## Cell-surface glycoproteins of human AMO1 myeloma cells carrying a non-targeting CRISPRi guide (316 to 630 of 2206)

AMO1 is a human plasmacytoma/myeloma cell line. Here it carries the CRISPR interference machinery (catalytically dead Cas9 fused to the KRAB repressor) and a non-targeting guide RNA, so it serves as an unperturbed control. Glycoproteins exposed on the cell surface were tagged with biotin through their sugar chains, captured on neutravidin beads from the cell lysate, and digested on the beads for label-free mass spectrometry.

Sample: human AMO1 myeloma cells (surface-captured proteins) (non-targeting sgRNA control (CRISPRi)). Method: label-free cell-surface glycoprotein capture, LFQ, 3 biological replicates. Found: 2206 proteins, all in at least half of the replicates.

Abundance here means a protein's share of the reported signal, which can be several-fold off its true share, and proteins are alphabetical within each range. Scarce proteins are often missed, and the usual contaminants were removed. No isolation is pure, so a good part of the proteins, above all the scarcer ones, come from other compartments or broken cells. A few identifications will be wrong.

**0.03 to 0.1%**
Alpha-actinin-4 (ACTN4): usual location: nucleus and cytoplasm; Double-stranded RNA-specific adenosine deaminase (ADAR): usual location: cytoplasm and nucleus; Acylglycerol kinase, mitochondrial (AGK): usual location: mitochondrion; Aldo-keto reductase family 1 member B1 (AKR1B1): usual location: cytoplasm; Delta-1-pyrroline-5-carboxylate synthase (ALDH18A1): usual location: mitochondrion; DNA repair nuclease/redox regulator APEX1 (APEX1): usual location: nucleus and nucleolus; Adenine phosphoribosyltransferase (APRT): usual location: cytoplasm; Sarcoplasmic/endoplasmic reticulum calcium ATPase 2 (ATP2A2): usual location: endoplasmic reticulum and sarcoplasmic reticulum membrane; Plasma membrane calcium-transporting ATPase 4 (ATP2B4): usual location: cell membrane and cell projection; ATP synthase peripheral stalk subunit b, mitochondrial (ATP5PB): usual location: mitochondrion; ATP synthase peripheral stalk subunit OSCP, mitochondrial (ATP5PO): usual location: mitochondrion; C-C chemokine receptor type 10 (CCR10): usual location: cell membrane; T-cell surface glycoprotein CD4 (CD4): usual location: cell membrane.
Lymphocyte function-associated antigen 3 (CD58): usual location: cell membrane; CD99 antigen-like protein 2 (CD99L2): usual location: cell membrane and cell junction; Cadherin-17 (CDH17): usual location: cell membrane; Ceramide synthase 2 (CERS2): usual location: endoplasmic reticulum; Chromodomain-helicase-DNA-binding protein 4 (CHD4): usual location: nucleus and cytoplasm; Chromatin target of PRMT1 protein (CHTOP): usual location: nucleus and nucleolus; Coatomer subunit alpha (COPA): usual location: cytoplasm and Golgi; Aspartate--tRNA ligase, cytoplasmic (DARS1): usual location: cytoplasm and cytosol; ATP-dependent RNA helicase DDX1 (DDX1): usual location: nucleus and cytoplasm; ATP-dependent RNA helicase DHX15 (DHX15): usual location: nucleus and nucleolus; Elongation factor 1-beta (EEF1B2); Elongation factor 1-delta (EEF1D): usual location: nucleus; 116 kDa U5 small nuclear ribonucleoprotein component (EFTUD2): usual location: nucleus.
Eukaryotic translation initiation factor 2 subunit 1 (EIF2S1): usual location: cytoplasm and stress granule; Eukaryotic translation initiation factor 3 subunit F (EIF3F): usual location: cytoplasm; Eukaryotic translation initiation factor 3 subunit L (EIF3L): usual location: cytoplasm; Eukaryotic initiation factor 4A-III (EIF4A3): usual location: nucleus and cytoplasm; ER membrane protein complex subunit 1 (EMC1): usual location: endoplasmic reticulum; Endoplasmic reticulum aminopeptidase 1 (ERAP1): usual location: endoplasmic reticulum; Enhancer of rudimentary homolog (ERH): usual location: nucleus; Extended synaptotagmin-2 (ESYT2): usual location: cell membrane and endoplasmic reticulum; Eukaryotic peptide chain release factor subunit 1 (ETF1): usual location: cytoplasm; Protein EVI2B (EVI2B): usual location: membrane; Farnesyl pyrophosphate synthase (FDPS): usual location: cytoplasm; Filamin-B (FLNB): usual location: cytoplasm and cell cortex; Formin-like protein 1 (FMNL1): usual location: cytoplasm and cell membrane.
Stalled ribosome sensor GCN1 (GCN1): usual location: cytoplasm; Glycine dehydrogenase (decarboxylating), mitochondrial (GLDC): usual location: mitochondrion; Glutamate dehydrogenase 1, mitochondrial (GLUD1/GLUD2): usual location: mitochondrion and endoplasmic reticulum; Golgi integral membrane protein 4 (GOLIM4): usual location: Golgi and endosome membrane; Aspartate aminotransferase, mitochondrial (GOT2): usual location: mitochondrion and cell membrane; HLA class II histocompatibility antigen, DP alpha 1 chain (HLA-DPA1): usual location: cell membrane and endoplasmic reticulum; HLA class II histocompatibility antigen, DQ beta 1 chain (HLA-DQB1): usual location: cell membrane and endoplasmic reticulum; High mobility group protein B1 (HMGB1/HMGB1P1): usual location: nucleus and chromosome; Heterogeneous nuclear ribonucleoprotein U-like protein 2 (HNRNPUL2): usual location: nucleus; Putative heat shock protein HSP 90-beta 2 (HSP90AB2P): usual location: cytoplasm; Heat shock 70 kDa protein 1B (HSPA1B/HSPA1A): usual location: cytoplasm and cytoskeleton; 10 kDa heat shock protein, mitochondrial (HSPE1): usual location: mitochondrion; Isoleucine--tRNA ligase, cytoplasmic (IARS1): usual location: cytoplasm and cytosol.
Interferon regulatory factor 4 (IRF4): usual location: nucleus and cytoplasm; Integrin alpha-6 (ITGA6): usual location: cell membrane; Histone-lysine N-methyltransferase 2C (KMT2C): usual location: nucleus; Leucine--tRNA ligase, cytoplasmic (LARS1): usual location: cytoplasm; Galectin-3 (LGALS3): usual location: cytoplasm and nucleus; Leukocyte immunoglobulin-like receptor subfamily B member 1 (LILRB1): usual location: cell membrane and secreted; Leucyl-cystinyl aminopeptidase (LNPEP): usual location: cell membrane and secreted; Mannosyl-oligosaccharide 1,2-alpha-mannosidase IA (MAN1A1): usual location: Golgi; Methylcrotonoyl-CoA carboxylase subunit alpha, mitochondrial (MCCC1): usual location: mitochondrion; DNA replication licensing factor MCM3 (MCM3): usual location: nucleus and chromosome; DNA replication licensing factor MCM4 (MCM4): usual location: nucleus and chromosome; Malate dehydrogenase, mitochondrial (MDH2): usual location: mitochondrion; Melanotransferrin (MELTF): usual location: cell membrane.
Mitochondrial carrier homolog 2 (MTCH2): usual location: mitochondrion; C-1-tetrahydrofolate synthase, cytoplasmic (MTHFD1): usual location: cytoplasm; Myb-binding protein 1A (MYBBP1A): usual location: cytoplasm and nucleus; Nicotinamide phosphoribosyltransferase (NAMPT): usual location: nucleus and cytoplasm; Asparagine--tRNA ligase, cytoplasmic (NARS1): usual location: cytoplasm; BOS complex subunit NCLN (NCLN): usual location: endoplasmic reticulum; Nicastrin (NCSTN): usual location: membrane and cytoplasmic vesicle membrane; NADH-ubiquinone oxidoreductase 75 kDa subunit, mitochondrial (NDUFS1): usual location: mitochondrion; Neogenin (NEO1): usual location: cell membrane; 28S rRNA (cytosine(4447)-C(5))-methyltransferase (NOP2): usual location: nucleus and nucleolus; RNA cytosine C(5)-methyltransferase NSUN2 (NSUN2): usual location: nucleus and nucleolus; 5'-nucleotidase (NT5E): usual location: cell membrane; Succinyl-CoA:3-ketoacid coenzyme A transferase 1, mitochondrial (OXCT1): usual location: mitochondrion.
Polyadenylate-binding protein 4 (PABPC4): usual location: cytoplasm; Poly(rC)-binding protein 1 (PCBP1): usual location: nucleus and cytoplasm; Programmed cell death 6-interacting protein (PDCD6IP): usual location: cytoplasm and cytosol; Pyruvate dehydrogenase E1 component subunit alpha, somatic form, mitochondrial (PDHA1): usual location: mitochondrion; Pyruvate dehydrogenase E1 component subunit beta, mitochondrial (PDHB): usual location: mitochondrion; Proline-, glutamic acid- and leucine-rich protein 1 (PELP1): usual location: nucleus and nucleolus; ATP-dependent 6-phosphofructokinase, platelet type (PFKP): usual location: cytoplasm; D-3-phosphoglycerate dehydrogenase (PHGDH); Podocalyxin (PODXL): usual location: apical cell membrane and cell projection; Serine/threonine-protein phosphatase PP1-alpha catalytic subunit (PPP1CA): usual location: cytoplasm and nucleus; Serine/threonine-protein phosphatase 2A 65 kDa regulatory subunit A alpha isoform (PPP2R1A): usual location: cytoplasm and nucleus; Peroxiredoxin-1 (PRDX1): usual location: cytoplasm and melanosome; Peroxiredoxin-6 (PRDX6): usual location: cytoplasm and lysosome.
DNA-dependent protein kinase catalytic subunit (PRKDC): usual location: nucleus and nucleolus; Ribose-phosphate pyrophosphokinase 1 (PRPS1); 26S proteasome regulatory subunit 7 (PSMC2): usual location: cytoplasm; 26S proteasome regulatory subunit 6B (PSMC4): usual location: cytoplasm and nucleus; 26S proteasome regulatory subunit 8 (PSMC5): usual location: cytoplasm and nucleus; 26S proteasome non-ATPase regulatory subunit 1 (PSMD1); 26S proteasome non-ATPase regulatory subunit 11 (PSMD11): usual location: nucleus and cytoplasm; Ras-related protein Rab-11B (RAB11B): usual location: recycling endosome membrane and cytoplasmic vesicle; Ras-related protein Rab-1B (RAB1B): usual location: cytoplasm and membrane; Ras-related protein Rab-5C (RAB5C): usual location: cell membrane and early endosome membrane; Arginine--tRNA ligase, cytoplasmic (RARS1): usual location: cytoplasm and cytosol; RNA-binding protein 39 (RBM39): usual location: nucleus; Large ribosomal subunit protein uL13 (RPL13A): usual location: cytoplasm.
Large ribosomal subunit protein eL22 (RPL22): usual location: cytoplasm; Large ribosomal subunit protein uL14 (RPL23): usual location: cytoplasm; Large ribosomal subunit protein eL24 (RPL24): usual location: cytoplasm; Large ribosomal subunit protein eL30 (RPL30): usual location: cytoplasm; Large ribosomal subunit protein eL31 (RPL31): usual location: cytoplasm; Large ribosomal subunit protein eL38 (RPL38): usual location: cytoplasm; Small ribosomal subunit protein eS27 (RPS27): usual location: cytoplasm and nucleus; Ribosome-binding protein 1 (RRBP1): usual location: endoplasmic reticulum; RuvB-like 1 (RUVBL1): usual location: nucleus and nucleoplasm; SUMO-activating enzyme subunit 1 (SAE1): usual location: nucleus; Lysosome membrane protein 2 (SCARB2): usual location: lysosome; Protein transport protein Sec61 subunit alpha isoform 1 (SEC61A1): usual location: endoplasmic reticulum; Nucleoporin SEH1 (SEH1L): usual location: chromosome and centromere.
SLAM family member 7 (SLAMF7): usual location: membrane; Mitochondrial 2-oxoglutarate/malate carrier protein (SLC25A11): usual location: mitochondrion; ADP/ATP translocase 3 (SLC25A6): usual location: mitochondrion and membrane; Zinc transporter ZIP6 (SLC39A6): usual location: cell membrane and cell projection; Anion exchange protein 2 (SLC4A2): usual location: apical cell membrane and basolateral cell membrane; Sodium-dependent multivitamin transporter (SLC5A6): usual location: cell membrane and apical cell membrane; Y+L amino acid transporter 2 (SLC7A6): usual location: cell membrane; SWI/SNF-related matrix-associated actin-dependent regulator of chromatin subfamily A member 5 (SMARCA5): usual location: nucleus and chromosome; Structural maintenance of chromosomes protein 1A (SMC1A): usual location: nucleus and chromosome; Structural maintenance of chromosomes protein 3 (SMC3): usual location: nucleus and chromosome; U5 small nuclear ribonucleoprotein 200 kDa helicase (SNRNP200): usual location: nucleus; U1 small nuclear ribonucleoprotein 70 kDa (SNRNP70): usual location: nucleus and nucleoplasm; U2 small nuclear ribonucleoprotein A' (SNRPA1): usual location: nucleus.
Small nuclear ribonucleoprotein Sm D1 (SNRPD1): usual location: cytoplasm and cytosol; Small nuclear ribonucleoprotein Sm D2 (SNRPD2): usual location: cytoplasm and cytosol; Small nuclear ribonucleoprotein Sm D3 (SNRPD3): usual location: cytoplasm and cytosol; Small nuclear ribonucleoprotein-associated protein N (SNRPN/SNRPB): usual location: nucleus; Signal peptidase complex subunit 3 (SPCS3): usual location: endoplasmic reticulum; Spermidine synthase (SRM); Translocon-associated protein subunit alpha (SSR1): usual location: endoplasmic reticulum; Translocon-associated protein subunit delta (SSR4): usual location: endoplasmic reticulum; FACT complex subunit SSRP1 (SSRP1): usual location: nucleus and nucleolus; Dolichyl-diphosphooligosaccharide--protein glycosyltransferase subunit STT3B (STT3B): usual location: endoplasmic reticulum; Threonine--tRNA ligase 1, cytoplasmic (TARS1): usual location: cytoplasm; Mitochondrial import inner membrane translocase subunit TIM44 (TIMM44): usual location: mitochondrion; DNA topoisomerase 2-alpha (TOP2A): usual location: cytoplasm and nucleus.
Transcription intermediary factor 1-beta (TRIM28): usual location: nucleus; SUMO-activating enzyme subunit 2 (UBA2): usual location: cytoplasm and nucleus; UDP-glucose:glycoprotein glucosyltransferase 1 (UGGT1): usual location: endoplasmic reticulum; Ubiquitin carboxyl-terminal hydrolase 7 (USP7): usual location: nucleus and cytoplasm; Valine--tRNA ligase (VARS1); Transitional endoplasmic reticulum ATPase (VCP): usual location: cytoplasm and cytosol; 14-3-3 protein epsilon (YWHAE): usual location: nucleus and cytoplasm; 14-3-3 protein zeta/delta (YWHAZ): usual location: cytoplasm and melanosome.

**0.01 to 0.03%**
3-ketoacyl-CoA thiolase, mitochondrial (ACAA2): usual location: mitochondrion; Acetyl-CoA acetyltransferase, cytosolic (ACAT2): usual location: cytoplasm and cytosol; Low molecular weight phosphotyrosine protein phosphatase (ACP1): usual location: cytoplasm; Disintegrin and metalloproteinase domain-containing protein 17 (ADAM17): usual location: cell membrane; Mitochondrial inner membrane m-AAA protease component AFG3L2 (AFG3L2): usual location: mitochondrion; CD166 antigen (ALCAM): usual location: cell membrane and cell projection; Mitochondrial 10-formyltetrahydrofolate dehydrogenase (ALDH1L2): usual location: mitochondrion; Alpha-1,2-mannosyltransferase ALG9 (ALG9): usual location: endoplasmic reticulum; Annexin A11 (ANXA11): usual location: cytoplasm and melanosome; Adipocyte plasma membrane-associated protein (APMAP): usual location: membrane; Coatomer subunit delta (ARCN1): usual location: cytoplasm and Golgi; Rho GDP-dissociation inhibitor 1 (ARHGDIA): usual location: cytoplasm; Rho guanine nucleotide exchange factor 2 (ARHGEF2): usual location: cytoplasm and cytoskeleton; ATPase family AAA domain-containing protein 3A (ATAD3A): usual location: mitochondrion; Beta-1,4-galactosyltransferase 3 (B4GALT3): usual location: Golgi; Butyrophilin subfamily 3 member A1 (BTN3A1): usual location: cell membrane; Transmembrane protein C16orf54 (C16orf54): usual location: membrane.
Multifunctional protein CAD (CAD): usual location: cytoplasm and nucleus; Calumenin (CALU): usual location: endoplasmic reticulum and Golgi; Cysteine--tRNA ligase, cytoplasmic (CARS1): usual location: cytoplasm; Carbonyl reductase [NADPH] 1 (CBR1): usual location: cytoplasm; Cell cycle and apoptosis regulator protein 2 (CCAR2): usual location: nucleus and cytoplasm; CD63 antigen (CD63): usual location: cell membrane and lysosome; Claudin domain-containing protein 1 (CLDND1): usual location: cell junction and tight junction; Lipid scramblase CLPTM1L (CLPTM1L): usual location: endoplasmic reticulum; Cytochrome c oxidase subunit 5A, mitochondrial (COX5A): usual location: mitochondrion; Casein kinase II subunit alpha (CSNK2A1/CSNK2A3): usual location: nucleus; Probable ATP-dependent RNA helicase DDX17 (DDX17): usual location: nucleus and nucleolus; Probable ATP-dependent RNA helicase DDX23 (DDX23): usual location: nucleus and chromosome; DnaJ homolog subfamily B member 11 (DNAJB11): usual location: endoplasmic reticulum; DnaJ homolog subfamily C member 3 (DNAJC3): usual location: endoplasmic reticulum; Delta(3,5)-Delta(2,4)-dienoyl-CoA isomerase, mitochondrial (ECH1): usual location: mitochondrion and peroxisome; Eukaryotic translation initiation factor 3 subunit C (EIF3C/EIF3CL): usual location: cytoplasm; Eukaryotic translation initiation factor 3 subunit E (EIF3E): usual location: cytoplasm and nucleus.
Eukaryotic translation initiation factor 3 subunit I (EIF3I): usual location: cytoplasm; Eukaryotic translation initiation factor 5A-1 (EIF5A/EIF5A2): usual location: cytoplasm and nucleus; Ectonucleoside triphosphate diphosphohydrolase 1 (ENTPD1): usual location: membrane and caveola; Endoplasmic reticulum aminopeptidase 2 (ERAP2): usual location: endoplasmic reticulum; Endoplasmic reticulum-Golgi intermediate compartment protein 1 (ERGIC1): usual location: endoplasmic reticulum and Golgi; Endoplasmic reticulum-Golgi intermediate compartment protein 3 (ERGIC3): usual location: endoplasmic reticulum and Golgi; ERO1-like protein alpha (ERO1A): usual location: endoplasmic reticulum and Golgi; Endoplasmic reticulum resident protein 29 (ERP29): usual location: endoplasmic reticulum and melanosome; Endoplasmic reticulum resident protein 44 (ERP44): usual location: endoplasmic reticulum; Electron transfer flavoprotein subunit beta (ETFB): usual location: mitochondrion; Phenylalanine--tRNA ligase alpha subunit (FARSA): usual location: cytoplasm; Flap endonuclease 1 (FEN1): usual location: nucleus and nucleolus; Guanine nucleotide-binding protein subunit alpha-13 (GNA13): usual location: cell membrane and melanosome; Guanine nucleotide-binding protein G(I)/G(S)/G(T) subunit beta-1 (GNB1); General transcription factor II-I (GTF2I): usual location: cytoplasm and nucleus; Vigilin (HDLBP): usual location: cytoplasm and nucleus; Signal peptide peptidase (HM13): usual location: endoplasmic reticulum and membrane.
Heterogeneous nuclear ribonucleoprotein D0 (HNRNPD): usual location: nucleus and cytoplasm; Heterogeneous nuclear ribonucleoprotein R (HNRNPR): usual location: nucleus and microsome; Heterogeneous nuclear ribonucleoprotein U-like protein 1 (HNRNPUL1): usual location: nucleus; Very-long-chain 3-oxoacyl-CoA reductase (HSD17B12): usual location: endoplasmic reticulum; Heat shock 70 kDa protein 4 (HSPA4): usual location: cytoplasm; Intercellular adhesion molecule 3 (ICAM3): usual location: membrane; Isocitrate dehydrogenase [NAD] subunit beta, mitochondrial (IDH3B): usual location: mitochondrion; Gamma-interferon-inducible protein 16 (IFI16): usual location: nucleus and cytoplasm; Cation-independent mannose-6-phosphate receptor (IGF2R): usual location: Golgi and endosome membrane; Inosine-5'-monophosphate dehydrogenase 2 (IMPDH2): usual location: cytoplasm and nucleus; Importin-5 (IPO5): usual location: cytoplasm and nucleus; Ras GTPase-activating-like protein IQGAP2 (IQGAP2); Potassium voltage-gated channel subfamily A member 2 (KCNA2): usual location: cell membrane and membrane; KH domain-containing, RNA-binding, signal transduction-associated protein 1 (KHDRBS1): usual location: nucleus and cytoplasm; Leukocyte-associated immunoglobulin-like receptor 1 (LAIR1): usual location: cell membrane; Lysosome-associated membrane glycoprotein 1 (LAMP1): usual location: lysosome and endosome membrane; Delta(14)-sterol reductase LBR (LBR): usual location: nucleus and endoplasmic reticulum.
Plastin-2 (LCP1): usual location: cytoplasm and cytoskeleton; L-lactate dehydrogenase A chain (LDHA): usual location: cytoplasm; Lamin-B1 (LMNB1): usual location: nucleus; Volume-regulated anion channel subunit LRRC8A (LRRC8A): usual location: cell membrane and lysosome; Volume-regulated anion channel subunit LRRC8D (LRRC8D): usual location: cell membrane and endoplasmic reticulum; Leukotriene A-4 hydrolase (LTA4H): usual location: cytoplasm; T-lymphocyte surface antigen Ly-9 (LY9): usual location: membrane and cell membrane; Cation-dependent mannose-6-phosphate receptor (M6PR): usual location: lysosome; Core histone macro-H2A.1 (MACROH2A1): usual location: nucleus and chromosome; Protein mago nashi homolog 2 (MAGOHB/MAGOH): usual location: nucleus; Alpha-mannosidase 2 (MAN2A1): usual location: Golgi; Methionine--tRNA ligase, cytoplasmic (MARS1): usual location: cytoplasm and cytosol; Cell surface glycoprotein MUC18 (MCAM): usual location: membrane; Mannosyl-oligosaccharide glucosidase (MOGS): usual location: endoplasmic reticulum; DNA mismatch repair protein Msh2 (MSH2): usual location: nucleus and chromosome; Metastasis-associated protein MTA2 (MTA2): usual location: nucleus; Monofunctional C1-tetrahydrofolate synthase, mitochondrial (MTHFD1L): usual location: mitochondrion.
Bifunctional methylenetetrahydrofolate dehydrogenase/cyclohydrolase, mitochondrial (MTHFD2): usual location: mitochondrion; Natural cytotoxicity triggering receptor 3 ligand 1 (NCR3LG1): usual location: cell membrane; Nucleoside diphosphate kinase B (NME2/NME2P1): usual location: cytoplasm and cell projection; Vesicle-fusing ATPase (NSF): usual location: cytoplasm; Dynamin-like GTPase OPA1, mitochondrial (OPA1): usual location: mitochondrion; Ubiquitin thioesterase OTUB1 (OTUB1): usual location: cytoplasm; P2X purinoceptor 7 (P2RX7): usual location: cell membrane; Bifunctional phosphoribosylaminoimidazole carboxylase/phosphoribosylaminoimidazole succinocarboxamide synthetase (PAICS); Phosphoenolpyruvate carboxykinase [GTP], mitochondrial (PCK2): usual location: mitochondrion; Pescadillo homolog (PES1): usual location: nucleus and nucleolus; Serine/threonine-protein phosphatase PGAM5, mitochondrial (PGAM5): usual location: mitochondrion; 6-phosphogluconate dehydrogenase, decarboxylating (PGD): usual location: cytoplasm; Plectin (PLEC): usual location: cytoplasm and cytoskeleton; Polyribonucleotide nucleotidyltransferase 1, mitochondrial (PNPT1): usual location: cytoplasm and mitochondrion; Inorganic pyrophosphatase 2, mitochondrial (PPA2): usual location: mitochondrion; Thioredoxin-dependent peroxide reductase, mitochondrial (PRDX3): usual location: mitochondrion and cytoplasm; Protein arginine N-methyltransferase 1 (PRMT1): usual location: nucleus and nucleoplasm.
Pre-mRNA-processing factor 40 homolog A (PRPF40A): usual location: nucleus; Pre-mRNA-processing-splicing factor 8 (PRPF8): usual location: nucleus; 26S proteasome non-ATPase regulatory subunit 13 (PSMD13); 26S proteasome non-ATPase regulatory subunit 7 (PSMD7); Poly(U)-binding-splicing factor PUF60 (PUF60): usual location: nucleus; Glutamine--tRNA ligase (QARS1): usual location: cytoplasm and cytosol; Ras-related protein Rab-10 (RAB10): usual location: cytoplasmic vesicle membrane and Golgi; Ras-related protein Rab-14 (RAB14): usual location: recycling endosome and early endosome membrane; Ras-related protein Rab-21 (RAB21): usual location: endoplasmic reticulum and Golgi; Histone-binding protein RBBP4 (RBBP4): usual location: nucleus and chromosome; RNA-binding protein 25 (RBM25): usual location: nucleus and cytoplasm; Ribonuclease H2 subunit A (RNASEH2A): usual location: nucleus; Large ribosomal subunit protein uL16 (RPL10): usual location: cytoplasm; Large ribosomal subunit protein eL15 (RPL15): usual location: cytoplasm; Large ribosomal subunit protein eL20 (RPL18A): usual location: cytoplasm; Large ribosomal subunit protein uL15 (RPL27A): usual location: cytoplasm; Large ribosomal subunit protein eL32 (RPL32): usual location: cytoplasm.
Large ribosomal subunit protein eL34 (RPL34): usual location: cytoplasm and cytosol; Large ribosomal subunit protein uL2 (RPL8): usual location: cytoplasm; Small ribosomal subunit protein eS12 (RPS12): usual location: cytoplasm and nucleus; Small ribosomal subunit protein eS26 (RPS26/RPS26P11): usual location: cytoplasm and cytosol; Small ribosomal subunit protein eS8 (RPS8): usual location: cytoplasm and membrane; Ribosomal L1 domain-containing protein 1 (RSL1D1): usual location: nucleus and nucleolus; Sphingosine 1-phosphate receptor 4 (S1PR4): usual location: cell membrane; Protein sel-1 homolog 1 (SEL1L): usual location: endoplasmic reticulum; Septin-7 (SEPTIN7): usual location: cytoplasm and chromosome; Septin-9 (SEPTIN9): usual location: cytoplasm and cytoskeleton; Splicing factor 3B subunit 3 (SF3B3): usual location: nucleus; 14-3-3 protein sigma (SFN): usual location: cytoplasm and nucleus; Monocarboxylate transporter 1 (SLC16A1): usual location: cell membrane and basolateral cell membrane; Solute carrier family 2, facilitated glucose transporter member 3 (SLC2A3/SLC2A14): usual location: cell membrane and perikaryon; Structural maintenance of chromosomes protein 4 (SMC4): usual location: nucleus and cytoplasm; Structural maintenance of chromosomes flexible hinge domain-containing protein 1 (SMCHD1): usual location: chromosome; Acid sphingomyelinase-like phosphodiesterase 3b (SMPDL3B): usual location: secreted and cell membrane.
Signal peptidase complex subunit 2 (SPCS2): usual location: endoplasmic reticulum; Signal recognition particle receptor subunit alpha (SRPRA): usual location: endoplasmic reticulum; Signal recognition particle receptor subunit beta (SRPRB): usual location: endoplasmic reticulum; Stomatin-like protein 2, mitochondrial (STOML2): usual location: cell membrane and mitochondrion; Succinate--CoA ligase [ADP-forming] subunit beta, mitochondrial (SUCLA2): usual location: mitochondrion; Succinate--CoA ligase [ADP/GDP-forming] subunit alpha, mitochondrial (SUCLG1): usual location: mitochondrion; Transducin beta-like protein 2 (TBL2); Very-long-chain enoyl-CoA reductase (TECR): usual location: endoplasmic reticulum; Talin-1 (TLN1): usual location: cell projection and ruffle membrane; Transmembrane 9 superfamily member 3 (TM9SF3): usual location: membrane; Transmembrane emp24 domain-containing protein 10 (TMED10): usual location: endoplasmic reticulum and Golgi; Transmembrane emp24 domain-containing protein 9 (TMED9): usual location: endoplasmic reticulum and Golgi; Tumor necrosis factor receptor superfamily member 17 (TNFRSF17): usual location: cell membrane and endomembrane system; Triosephosphate isomerase (TPI1): usual location: cytoplasm; Titin (TTN): usual location: cytoplasm and nucleus; Tubulin alpha-4A chain (TUBA4A): usual location: cytoplasm and cytoskeleton; Thioredoxin (TXN): usual location: nucleus and cytoplasm.
U2 snRNP-associated SURP motif-containing protein (U2SURP): usual location: nucleus; E3 UFM1-protein ligase 1 (UFL1): usual location: endoplasmic reticulum and cytoplasm; UTP--glucose-1-phosphate uridylyltransferase (UGP2): usual location: cytoplasm; Cytochrome b-c1 complex subunit 1, mitochondrial (UQCRC1): usual location: mitochondrion; Ubiquitin carboxyl-terminal hydrolase 14 (USP14): usual location: cytoplasm and cell membrane; Ubiquitin carboxyl-terminal hydrolase 39 (USP39): usual location: nucleus; Ubiquitin carboxyl-terminal hydrolase 5 (USP5): usual location: cytoplasm and stress granule; Vacuolar protein sorting-associated protein 35 (VPS35): usual location: cytoplasm and membrane; WD repeat-containing protein 1 (WDR1): usual location: cytoplasm and cytoskeleton; Exportin-1 (XPO1): usual location: cytoplasm and nucleus; CAAX prenyl protease 1 homolog (ZMPSTE24): usual location: endoplasmic reticulum and nucleus.